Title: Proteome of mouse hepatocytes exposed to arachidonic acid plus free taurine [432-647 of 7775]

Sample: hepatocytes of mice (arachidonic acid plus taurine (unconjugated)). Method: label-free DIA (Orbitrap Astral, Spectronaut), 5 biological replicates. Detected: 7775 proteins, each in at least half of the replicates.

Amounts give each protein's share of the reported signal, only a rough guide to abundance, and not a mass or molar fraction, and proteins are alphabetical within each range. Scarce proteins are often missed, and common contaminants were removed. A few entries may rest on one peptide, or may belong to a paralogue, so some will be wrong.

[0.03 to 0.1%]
• Abhd14b [Q8VCR7]
• Acad9 [Q8JZN5]
• Acadsb [Q9DBL1]
• Actg1 [P63260]
• Adh5 [P28474]
• Ak4 [Q9WUR9]
• Aldh8a1 [Q8BH00]
• Aldoa [P05064]
• Anxa6 [P14824]
• Apoa1 [Q00623]
• Apoe [P08226]
• Arf5 [P84084]
• Asgr1 [P34927]
• Asl [Q91YI0]
• Atad3a [Q925I1]
• Atp5mj [P56379]
• Atp5mk [Q78IK2]
• C1qbp [O35658]
• Ca5a [P23589]
• Cbr1 [P48758]
• Cbr4 [Q91VT4]
• Cers2 [Q924Z4]
• Ces1e [Q64176]
• Chchd3 [Q9CRB9]
• Cltc [Q68FD5]
• Clybl [Q8R4N0]
• Coasy [Q9DBL7]
• Cpox [P36552]
• Cyp2c70 [Q91W64]
• Cyp2d22 [Q9JKY7]
• Cyp3a13 [Q64464]
• Cyp3a44 [Q9EQW4]
• Ddx5 [Q61656]
• Dhcr24 [Q8VCH6]
• Dhcr7 [O88455]
• Dnaja3 [Q99M87]
• Dpp4 [P28843]
• Eif3l [Q8QZY1]
• Eif4a1 [P60843]
• Endog [O08600]
• Eppk1 [Q8R0W0]
• Esd [Q9R0P3]
• Faah [O08914]
• Fah [P35505]
• Fahd1 [Q8R0F8]
• Fasn [P19096]
• Fgb [Q8K0E8]
• Fgg [Q8VCM7]
• Fkbp2 [P45878]
• Gldc [Q91W43]
• Gpd1 [P13707]
• Grhpr [Q91Z53]
• Gstt1 [Q64471]
• H1-3 [P43277]
• Hagh [Q99KB8]
• Hbb-bs [A8DUK4]
• Hdhd3 [Q9CYW4]
• Hmox1 [P14901]
• Hnrnpc [Q9Z204]
• Hnrnpd [Q60668]
• Hnrnpk [P61979]
• Hsd17b6 [Q9R092]
• Idh3a [Q9D6R2]
• Iqgap2 [Q3UQ44]
• Lactb2 [Q99KR3]
• Lap3 [Q9CPY7]
• Lcn2 [P11672]
• Letm1 [Q9Z2I0]
• Lmna [P48678]
• Lrpprc [Q6PB66]
• Lypla1 [P97823]
• Minar2 [Q8C4X7]
• Mpst [Q99J99]
• Mrpl12 [Q9DB15]
• Msra [Q9D6Y7]
• Mthfd1 [Q922D8]
• Mug1 [P28665]
• Myh9 [Q8VDD5]
• Nadk2 [Q8C5H8]
• Naxe [Q8K4Z3]
• Ncl [P09405]
• Ndrg2 [Q9QYG0]
• Ndufa12 [Q7TMF3]
• Ndufa5 [Q9CPP6]
• Ndufa7 [Q9Z1P6]
• Ndufb10 [Q9DCS9]
• Ndufb3 [Q9CQZ6]
• Ndufb8 [Q9D6J5]
• Ndufb9 [Q9CQJ8]
• Ndufs6 [P52503]
• Ndufs7 [Q9DC70]
• Ndufs8 [Q8K3J1]
• Nipsnap3b [Q9CQE1]
• Nit2 [Q9JHW2]
• Npm1 [Q61937]
• Ostc [Q78XF5]
• Pah [P16331]
• Pcbp1 [P60335]
• Phyh [O35386]
• Pon3 [Q62087]
• Ppa2 [Q91VM9]
• Prdx4 [O08807]
• Pygm [Q9WUB3]
• Qdpr [Q8BVI4]
• Rab7a [P51150]
• Rap1a [P62835]
• Rdh16f2 [Q8K3M1]
• Rhoa [Q9QUI0]
• Rpl15 [Q9CZM2]
• Rpl23 [P62830]
• Rpl26 [P61255]
• Rpl3 [P27659]
• Rpl31 [P62900]
• Rpl35 [Q6ZWV7]
• Rpl35a [O55142]
• Rpl5 [P47962]
• Rpl9 [P51410]
• Rps18 [P62270]
• Rps5 [P97461]
• Rps7 [P62082]
• Saa1 [P05366]
• Sec11a [Q9R0P6]
• Sepsecs [Q6P6M7]
• Slc38a3 [Q9DCP2]
• Sqor [Q9R112]
• Surf4 [Q64310]
• Tf [Q921I1]
• Tkfc [Q8VC30]
• Tm7sf2 [Q71KT5]
• Tmed10 [Q9D1D4]
• Tmem14c [Q9CQN6]
• Tmem256 [Q5F285]
• Twf1 [Q91YR1]
• Txn [P10639]
• Ugt1a9 [Q62452]
• Ugt3a1 [Q3UP75]
• Vcp [Q01853]
• Vwa8 [Q8CC88]

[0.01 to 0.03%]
• Abcb11 [Q9QY30]
• Acbd5 [Q5XG73]
• Actn4 [P57780]
• Akr7a2 [Q8CG76]
• Atad1 [Q9D5T0]
• Atp2a2 [O55143]
• Auh [Q9JLZ3]
• Ces1c [P23953]
• Clpp [O88696]
• Cnpy2 [Q9QXT0]
• Crot [Q9DC50]
• Cyp2b10 [P12791]
• Cyp2c50 [Q91X77]
• Cyp4a14 [O35728]
• Entpd5 [Q9WUZ9]
• Erp44 [Q9D1Q6]
• Fahd2a [Q3TC72]
• Fech [P22315]
• Fga [E9PV24]
• Ftcd [Q91XD4]
• Ftl1 [P29391]
• H1-5 [P43276]
• H6pd [Q8CFX1]
• Hnrnpm [Q9D0E1]
• Iars2 [Q8BIJ6]
• Irgm1 [Q60766]
• Lactb [Q9EP89]
• Lman2 [Q9DBH5]
• Lmnb1 [P14733]
• Mlycd [Q99J39]
• Mogs [Q80UM7]
• Myl6 [Q60605]
• Ndufb2 [Q9CPU2]
• Ndufb6 [Q3UIU2]
• Ndufb7 [Q9CR61]
• Nme2 [Q01768]
• Nono [Q99K48]
• Nsdhl [Q9R1J0]
• Prodh2 [Q8VCZ9]
• Psap [Q61207]
• Rab14 [Q91V41]
• Rab1b [Q9D1G1]
• Rac1 [P63001]
• Rack1 [P68040]
• Rdh11 [Q9QYF1]
• Rdx [P26043]
• Rmdn1 [Q9DCV4]
• Rmdn2 [Q8BSE0]
• Rpl19 [P84099]
• Rpl21 [O09167]
• Rpl28 [P41105]
• Rpl36 [P47964]
• Rpl38 [Q9JJI8]
• Rps10 [P63325]
• Rps23 [P62267]
• Rps24 [P62849]
• Rps26 [P62855]
• Rps27 [Q6ZWU9]
• Samm50 [Q8BGH2]
• Sec61b [Q9CQS8]
• Sec61g [P60060]
• Sigmar1 [O55242]
• Slc10a1 [O08705]
• Slc22a27 [Q76M72]
• Slco1b2 [Q9JJL3]
• Snrnp200 [Q6P4T2]
• Spcs2 [Q9CYN2]
• Steap4 [Q923B6]
• Timm8a1 [Q9WVA2]
• Tomm70 [Q9CZW5]
• Tpi1 [P17751]
• Tpp1 [O89023]
• Tuba4a [P68368]
• Ugt1a6 [Q64435]
• Uroc1 [Q8VC12]
• Vapb [Q9QY76]
• Wdr45 [Q91VM3]
• Ywhag [P61982]